== Cer 18:0;2O/24:1 ==

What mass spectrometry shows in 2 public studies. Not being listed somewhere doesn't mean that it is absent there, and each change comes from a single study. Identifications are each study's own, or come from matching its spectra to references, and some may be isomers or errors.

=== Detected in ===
- intestinal lumen (Homo sapiens)  1 study
- stool (Homo sapiens)  1 study

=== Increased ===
- outer layer of 3D spheroid vs 2D monolayer, in human HCT 116 colon carcinoma cells: 2.4-fold (n=4)